Title: Protein changes in human chronic lymphocytic leukemia cells 4 days after B-cell receptor stimulation (1 to 152 of 912)

Primary chronic lymphocytic leukemia cells were stimulated in culture with anti-IgM F(ab')2 fragments plus CD40 ligand, IL-4 and IL-21, and compared after 4 days with unstimulated cells from the same patients. Under these conditions cells from some patients start dividing while those of others do not, and both kinds are pooled here.

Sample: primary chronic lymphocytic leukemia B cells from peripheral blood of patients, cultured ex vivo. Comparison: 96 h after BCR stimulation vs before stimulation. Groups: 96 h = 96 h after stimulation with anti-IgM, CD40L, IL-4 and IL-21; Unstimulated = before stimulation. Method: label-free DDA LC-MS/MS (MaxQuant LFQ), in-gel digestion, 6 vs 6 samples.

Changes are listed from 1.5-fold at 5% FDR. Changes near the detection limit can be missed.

Of 3003 proteins tested, 531 were higher and 381 lower in “96 h” than in “Unstimulated”.

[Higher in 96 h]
{"symbol": "IL4I1", "name": "L-amino-acid oxidase", "fold change": "390×", "replicates agreeing": "5/5"}
{"symbol": "ASNS", "name": "Asparagine synthetase [glutamine-hydrolyzing]", "fold change": "78×", "replicates agreeing": "3/3"}
{"symbol": "PHGDH", "name": "D-3-phosphoglycerate dehydrogenase", "fold change": "77×", "replicates agreeing": "2/2"}
{"symbol": "RFTN1", "name": "Raftlin", "fold change": "41×", "replicates agreeing": "6/6"}
{"symbol": "LY75", "name": "Lymphocyte antigen 75", "fold change": "35×", "replicates agreeing": "6/6"}
{"symbol": "RPL7A", "name": "Large ribosomal subunit protein eL8", "fold change": "34×", "replicates agreeing": "2/2"}
{"symbol": "RRM1", "name": "Ribonucleoside-diphosphate reductase large subunit", "fold change": "34×", "replicates agreeing": "3/3"}
{"symbol": "KPNA2", "name": "Importin subunit alpha-1", "fold change": "32×", "replicates agreeing": "2/2"}
{"symbol": "TFRC", "name": "Transferrin receptor protein 1", "fold change": "25×", "replicates agreeing": "6/6"}
{"symbol": "SLC3A2", "name": "Amino acid transporter heavy chain SLC3A2", "fold change": "21×", "replicates agreeing": "6/6"}
{"symbol": "FASN", "name": "Fatty acid synthase", "fold change": "20×", "replicates agreeing": "6/6"}
{"symbol": "DDX21", "name": "Nucleolar RNA helicase 2", "fold change": "17×", "replicates agreeing": "6/6"}
{"symbol": "TRAF1", "name": "TNF receptor-associated factor 1", "fold change": "14×", "replicates agreeing": "4/4"}
{"symbol": "RPL14", "name": "Large ribosomal subunit protein eL14", "fold change": "14×", "replicates agreeing": "2/2"}
{"symbol": "SLC1A5", "name": "Neutral amino acid transporter B(0)", "fold change": "13×", "replicates agreeing": "3/3"}
{"symbol": "NCAPD2", "name": "Condensin complex subunit 1", "fold change": "12×", "replicates agreeing": "2/2"}
{"symbol": "RPL21", "name": "Large ribosomal subunit protein eL21", "fold change": "12×", "replicates agreeing": "2/2"}
{"symbol": "MTHFD1L", "name": "Monofunctional C1-tetrahydrofolate synthase, mitochondrial", "fold change": "12×", "replicates agreeing": "5/5"}
{"symbol": "PYCR2", "name": "Pyrroline-5-carboxylate reductase 2", "fold change": "11×", "replicates agreeing": "4/4"}
{"symbol": "RPL7", "name": "Large ribosomal subunit protein uL30", "fold change": "11×", "replicates agreeing": "4/4"}
{"symbol": "CTSA", "name": "Lysosomal protective protein", "fold change": "11×", "replicates agreeing": "2/2"}
{"symbol": "SAMSN1", "name": "SAM domain-containing protein SAMSN-1", "fold change": "11×", "replicates agreeing": "2/2"}
{"symbol": "ITGAL", "name": "Integrin alpha-L", "fold change": "11×", "replicates agreeing": "4/4"}
{"symbol": "CD84", "name": "SLAM family member 5", "fold change": "9.3×", "replicates agreeing": "5/5"}
{"symbol": "RPL3", "name": "Large ribosomal subunit protein uL3", "fold change": "8.7×", "replicates agreeing": "4/4"}
{"symbol": "IDI1", "name": "Isopentenyl-diphosphate Delta-isomerase 1", "fold change": "8.6×", "replicates agreeing": "6/6"}
{"symbol": "ACOT7", "name": "Cytosolic acyl coenzyme A thioester hydrolase", "fold change": "8.4×", "replicates agreeing": "2/2"}
{"symbol": "FCER2", "name": "Low affinity immunoglobulin epsilon Fc receptor", "fold change": "8.3×", "replicates agreeing": "5/5"}
{"symbol": "FCRL3", "name": "Fc receptor-like protein 3", "fold change": "8.3×", "replicates agreeing": "4/5"}
{"symbol": "RPS23", "name": "Small ribosomal subunit protein uS12", "fold change": "8.1×", "replicates agreeing": "5/5"}
{"symbol": "TESC", "name": "Calcineurin B homologous protein 3", "fold change": "8.1×", "replicates agreeing": "3/3"}
{"symbol": "TRAFD1", "name": "TRAF-type zinc finger domain-containing protein 1", "fold change": "7.9×", "replicates agreeing": "3/3"}
{"symbol": "GRSF1", "name": "G-rich sequence factor 1", "fold change": "7.8×", "replicates agreeing": "6/6"}
{"symbol": "MVK", "name": "Mevalonate kinase", "fold change": "7.7×", "replicates agreeing": "2/2"}
{"symbol": "RPL26", "name": "Large ribosomal subunit protein uL24", "fold change": "7.5×", "replicates agreeing": "4/4"}
{"symbol": "MCM7", "name": "DNA replication licensing factor MCM7", "fold change": "7.2×", "replicates agreeing": "6/6"}
{"symbol": "MCM2", "name": "DNA replication licensing factor MCM2", "fold change": "6.8×", "replicates agreeing": "6/6"}
{"symbol": "MCM4", "name": "DNA replication licensing factor MCM4", "fold change": "6.5×", "replicates agreeing": "6/6"}
{"symbol": "YBX1", "name": "Y-box-binding protein 1", "fold change": "5.9×", "replicates agreeing": "6/6"}
{"symbol": "RPL10", "name": "Large ribosomal subunit protein uL16", "fold change": "5.6×", "replicates agreeing": "4/4"}
{"symbol": "CD59", "name": "CD59 glycoprotein", "fold change": "5.6×", "replicates agreeing": "4/4"}
{"symbol": "MCM6", "name": "DNA replication licensing factor MCM6", "fold change": "5.5×", "replicates agreeing": "6/6"}
{"symbol": "RPL8", "name": "Large ribosomal subunit protein uL2", "fold change": "5.4×", "replicates agreeing": "3/3"}
{"symbol": "HLA-DQA1", "name": "HLA class II histocompatibility antigen, DQ alpha 1 chain", "fold change": "5.4×", "replicates agreeing": "5/5"}
{"symbol": "RPL23A", "name": "Large ribosomal subunit protein uL23", "fold change": "5.1×", "replicates agreeing": "6/6"}
{"symbol": "OGFOD1", "name": "Prolyl 3-hydroxylase OGFOD1", "fold change": "5.1×", "replicates agreeing": "2/2"}
{"symbol": "MZB1", "name": "Marginal zone B- and B1-cell-specific protein", "fold change": "5×", "replicates agreeing": "4/4"}
{"symbol": "CLIP1", "name": "CAP-Gly domain-containing linker protein 1", "fold change": "5×", "replicates agreeing": "6/6"}
{"symbol": "NUP43", "name": "Nucleoporin Nup43", "fold change": "4.9×", "replicates agreeing": "2/2"}
{"symbol": "RPL27", "name": "Large ribosomal subunit protein eL27", "fold change": "4.8×", "replicates agreeing": "6/6"}
{"symbol": "RPS25", "name": "Small ribosomal subunit protein eS25", "fold change": "4.8×", "replicates agreeing": "6/6"}
{"symbol": "STAT3", "name": "Signal transducer and activator of transcription 3", "fold change": "4.8×", "replicates agreeing": "6/6"}
{"symbol": "SQSTM1", "name": "Sequestosome-1", "fold change": "4.8×", "replicates agreeing": "3/3"}
{"symbol": "URB1", "name": "Nucleolar pre-ribosomal-associated protein 1", "fold change": "4.7×", "replicates agreeing": "3/3"}
{"symbol": "WARS1", "name": "Tryptophan--tRNA ligase, cytoplasmic", "fold change": "4.7×", "replicates agreeing": "6/6"}

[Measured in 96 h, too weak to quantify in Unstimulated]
{"symbol": "SLC7A5", "name": "Large neutral amino acids transporter small subunit 1", "replicates detected": "6/6"}
{"symbol": "RPL4", "name": "Large ribosomal subunit protein uL4", "replicates detected": "5/6"}
{"symbol": "LGALS3", "name": "Galectin-3", "replicates detected": "6/6"}
{"symbol": "RPS24", "name": "Small ribosomal subunit protein eS24", "replicates detected": "5/6"}
{"symbol": "RPS9", "name": "Small ribosomal subunit protein uS4", "replicates detected": "5/6"}
{"symbol": "CDK1", "name": "Cyclin-dependent kinase 1", "replicates detected": "6/6"}
{"symbol": "SLC1A4", "name": "Neutral amino acid transporter A", "replicates detected": "6/6"}
{"symbol": "TPT1", "name": "Translationally-controlled tumor protein", "replicates detected": "5/6"}
{"symbol": "PYCR1", "name": "Pyrroline-5-carboxylate reductase 1, mitochondrial", "replicates detected": "6/6"}
{"symbol": "RRM2", "name": "Ribonucleoside-diphosphate reductase subunit M2", "replicates detected": "5/6"}
{"symbol": "RPL13A", "name": "Large ribosomal subunit protein uL13", "replicates detected": "5/6"}
{"symbol": "RPL13", "name": "Large ribosomal subunit protein eL13", "replicates detected": "5/6"}
{"symbol": "MGLL", "name": "Monoglyceride lipase", "replicates detected": "6/6"}
{"symbol": "NR4A3", "name": "Nuclear receptor subfamily 4 group A member 3", "replicates detected": "5/6"}
{"symbol": "MYBBP1A", "name": "Myb-binding protein 1A", "replicates detected": "6/6"}
{"symbol": "DHFR/DHFR2", "name": "Dihydrofolate reductase", "replicates detected": "5/6"}
{"symbol": "TRADD", "name": "Tumor necrosis factor receptor type 1-associated DEATH domain protein", "replicates detected": "6/6"}
{"symbol": "SNX11", "name": "Sorting nexin-11", "replicates detected": "6/6"}
{"symbol": "TNFAIP3", "name": "Tumor necrosis factor alpha-induced protein 3", "replicates detected": "6/6"}
{"symbol": "FAS", "name": "Tumor necrosis factor receptor superfamily member 6", "replicates detected": "5/6"}
{"symbol": "RBM19", "name": "Probable RNA-binding protein 19", "replicates detected": "5/6"}
{"symbol": "ACOX1", "name": "Peroxisomal acyl-coenzyme A oxidase 1", "replicates detected": "6/6"}
{"symbol": "CPM", "name": "Carboxypeptidase M", "replicates detected": "5/6"}
{"symbol": "RPL15", "name": "Large ribosomal subunit protein eL15", "replicates detected": "5/6"}
{"symbol": "TOP2A", "name": "DNA topoisomerase 2-alpha", "replicates detected": "6/6"}
{"symbol": "CST7", "name": "Cystatin-F", "replicates detected": "5/6"}
{"symbol": "SLAMF1", "name": "Signaling lymphocytic activation molecule", "replicates detected": "5/6"}
{"symbol": "RPL6", "name": "Large ribosomal subunit protein eL6", "replicates detected": "5/6"}
{"symbol": "FBXO6", "name": "F-box only protein 6", "replicates detected": "6/6"}
{"symbol": "UCK2", "name": "Uridine-cytidine kinase 2", "replicates detected": "6/6"}
{"symbol": "NEU1", "name": "Sialidase-1", "replicates detected": "5/6"}
{"symbol": "SLC29A1", "name": "Equilibrative nucleoside transporter 1", "replicates detected": "6/6"}
{"symbol": "MSMO1", "name": "Methylsterol monooxygenase 1", "replicates detected": "5/6"}
{"symbol": "BCL2L1", "name": "Bcl-2-like protein 1", "replicates detected": "6/6"}
{"symbol": "SESN2", "name": "Sestrin-2", "replicates detected": "5/6"}
{"symbol": "SLC43A3", "name": "Equilibrative nucleobase transporter 1", "replicates detected": "6/6"}
{"symbol": "ACOT8", "name": "Acyl-coenzyme A thioesterase 8", "replicates detected": "5/6"}
{"symbol": "NGLY1", "name": "Peptide-N(4)-(N-acetyl-beta-glucosaminyl)asparagine amidase", "replicates detected": "6/6"}
{"symbol": "LUC7L", "name": "Putative RNA-binding protein Luc7-like 1", "replicates detected": "5/6"}
{"symbol": "MRPL47", "name": "Large ribosomal subunit protein uL29m", "replicates detected": "6/6"}
{"symbol": "DDX49", "name": "Probable ATP-dependent RNA helicase DDX49", "replicates detected": "5/6"}
{"symbol": "KCNN4", "name": "Intermediate conductance calcium-activated potassium channel protein 4", "replicates detected": "5/6"}

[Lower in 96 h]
{"gene name": "ATM", "description": "Serine-protein kinase ATM", "fold change": "16×", "replicates agreeing": "4/4"}
{"gene name": "SPTAN1", "description": "Spectrin alpha chain, non-erythrocytic 1", "fold change": "15×", "replicates agreeing": "6/6"}
{"gene name": "FLNB", "description": "Filamin-B", "fold change": "13×", "replicates agreeing": "5/5"}
{"gene name": "RASGRP2", "description": "RAS guanyl-releasing protein 2", "fold change": "8.6×", "replicates agreeing": "4/4"}
{"gene name": "RIPOR2", "description": "Rho family-interacting cell polarization regulator 2", "fold change": "8.2×", "replicates agreeing": "6/6"}
{"gene name": "CRYM", "description": "Ketimine reductase mu-crystallin", "fold change": "7.2×", "replicates agreeing": "5/5"}
{"gene name": "YLPM1", "description": "YLP motif-containing protein 1", "fold change": "7.1×", "replicates agreeing": "4/4"}
{"gene name": "FCRLA", "description": "Fc receptor-like A", "fold change": "6.4×", "replicates agreeing": "4/4"}
{"gene name": "NIBAN3", "description": "Protein Niban 3", "fold change": "5.5×", "replicates agreeing": "2/2"}
{"gene name": "FGR", "description": "Tyrosine-protein kinase Fgr", "fold change": "4.8×", "replicates agreeing": "4/4"}
{"gene name": "ADD3", "description": "Gamma-adducin", "fold change": "4.8×", "replicates agreeing": "5/5"}
{"gene name": "RCSD1", "description": "CapZ-interacting protein", "fold change": "4.7×", "replicates agreeing": "6/6"}
{"gene name": "TCL1A", "description": "T-cell leukemia/lymphoma protein 1A", "fold change": "4.6×", "replicates agreeing": "6/6"}
{"gene name": "FLNA", "description": "Filamin-A", "fold change": "4.4×", "replicates agreeing": "6/6"}
{"gene name": "CCDC88A", "description": "Girdin", "fold change": "4.3×", "replicates agreeing": "6/6"}
{"gene name": "TRIM22", "description": "E3 ubiquitin-protein ligase TRIM22", "fold change": "4.3×", "replicates agreeing": "6/6"}
{"gene name": "SPTBN1", "description": "Spectrin beta chain, non-erythrocytic 1", "fold change": "4.3×", "replicates agreeing": "6/6"}
{"gene name": "AHNAK", "description": "Neuroblast differentiation-associated protein AHNAK", "fold change": "4.2×", "replicates agreeing": "3/3"}
{"gene name": "TMLHE", "description": "Trimethyllysine dioxygenase, mitochondrial", "fold change": "4.2×", "replicates agreeing": "6/6"}
{"gene name": "SYK", "description": "Tyrosine-protein kinase SYK", "fold change": "4.1×", "replicates agreeing": "6/6"}
{"gene name": "NT5E", "description": "5'-nucleotidase", "fold change": "4×", "replicates agreeing": "2/2"}
{"gene name": "FHL1", "description": "Four and a half LIM domains protein 1", "fold change": "4×", "replicates agreeing": "4/4"}
{"gene name": "NAT1", "description": "Arylamine N-acetyltransferase 1", "fold change": "3.9×", "replicates agreeing": "3/3"}
{"gene name": "SYNE3", "description": "Nesprin-3", "fold change": "3.8×", "replicates agreeing": "5/5"}
{"gene name": "DHRS1", "description": "Dehydrogenase/reductase SDR family member 1", "fold change": "3.6×", "replicates agreeing": "3/3"}
{"gene name": "PLEKHA2", "description": "Pleckstrin homology domain-containing family A member 2", "fold change": "3.4×", "replicates agreeing": "6/6"}
{"gene name": "MX2", "description": "Interferon-induced GTP-binding protein Mx2", "fold change": "3.4×", "replicates agreeing": "5/5"}
{"gene name": "TLE5", "description": "TLE family member 5", "fold change": "3.4×", "replicates agreeing": "2/2"}
{"gene name": "BLK", "description": "Tyrosine-protein kinase Blk", "fold change": "3.4×", "replicates agreeing": "6/6"}
{"gene name": "DNMBP", "description": "Dynamin-binding protein", "fold change": "3.3×", "replicates agreeing": "6/6"}
{"gene name": "C16orf54", "description": "Transmembrane protein C16orf54", "fold change": "3.3×", "replicates agreeing": "2/2"}
{"gene name": "IRF8", "description": "Interferon regulatory factor 8", "fold change": "3.3×", "replicates agreeing": "5/5"}
{"gene name": "TMT1A", "description": "Thiol S-methyltransferase TMT1A", "fold change": "3.2×", "replicates agreeing": "6/6"}
{"gene name": "ADD1", "description": "Alpha-adducin", "fold change": "3.2×", "replicates agreeing": "5/6"}
{"gene name": "ALOX5", "description": "Polyunsaturated fatty acid 5-lipoxygenase", "fold change": "3.1×", "replicates agreeing": "6/6"}
{"gene name": "RIN3", "description": "Ras and Rab interactor 3", "fold change": "3×", "replicates agreeing": "3/3"}
{"gene name": "ARHGAP9", "description": "Rho GTPase-activating protein 9", "fold change": "3×", "replicates agreeing": "6/6"}
{"gene name": "TMX4", "description": "Thioredoxin-related transmembrane protein 4", "fold change": "3×", "replicates agreeing": "6/6"}
{"gene name": "S100A4", "description": "Protein S100-A4", "fold change": "3×", "replicates agreeing": "4/5"}
{"gene name": "OSBPL10", "description": "Oxysterol-binding protein-related protein 10", "fold change": "2.9×", "replicates agreeing": "6/6"}
{"gene name": "CUTC", "description": "Copper homeostasis protein cutC homolog", "fold change": "2.9×", "replicates agreeing": "5/5"}
{"gene name": "MAPK13", "description": "Mitogen-activated protein kinase 13", "fold change": "2.9×", "replicates agreeing": "5/5"}
{"gene name": "RALGAPB", "description": "Ral GTPase-activating protein subunit beta", "fold change": "2.9×", "replicates agreeing": "2/2"}
{"gene name": "DMD", "description": "Dystrophin", "fold change": "2.8×", "replicates agreeing": "3/3"}
{"gene name": "MAP4K1", "description": "Mitogen-activated protein kinase kinase kinase kinase 1", "fold change": "2.8×", "replicates agreeing": "6/6"}
{"gene name": "NHEJ1", "description": "Non-homologous end-joining factor 1", "fold change": "2.8×", "replicates agreeing": "5/5"}
{"gene name": "AGPAT5", "description": "1-acyl-sn-glycerol-3-phosphate acyltransferase epsilon", "fold change": "2.8×", "replicates agreeing": "6/6"}
{"gene name": "EVL", "description": "Ena/VASP-like protein", "fold change": "2.7×", "replicates agreeing": "6/6"}
{"gene name": "CLN5", "description": "Bis(monoacylglycero)phosphate synthase CLN5", "fold change": "2.7×", "replicates agreeing": "5/5"}
{"gene name": "STAP1", "description": "Signal-transducing adaptor protein 1", "fold change": "2.7×", "replicates agreeing": "6/6"}
{"gene name": "RALGPS2", "description": "Ras-specific guanine nucleotide-releasing factor RalGPS2", "fold change": "2.7×", "replicates agreeing": "6/6"}
{"gene name": "PIK3AP1", "description": "Phosphoinositide 3-kinase adapter protein 1", "fold change": "2.7×", "replicates agreeing": "6/6"}
{"gene name": "FGD3", "description": "FYVE, RhoGEF and PH domain-containing protein 3", "fold change": "2.6×", "replicates agreeing": "6/6"}
{"gene name": "FCGR2B/FCGR2C", "description": "Low affinity immunoglobulin gamma Fc region receptor II-b", "fold change": "2.6×", "replicates agreeing": "2/2"}
{"gene name": "BANK1", "description": "B-cell scaffold protein with ankyrin repeats", "fold change": "2.6×", "replicates agreeing": "4/4"}

Many ribosomal proteins, ribonucleotide reductase (RRM1, RRM2), CDK1 and the condensin subunit NCAPD2 rise or appear only after stimulation, marking entry into the cell cycle. Fatty acid synthase and mevalonate pathway enzymes (IDI1, FDPS) also increase, while SYK and TCL1A decline.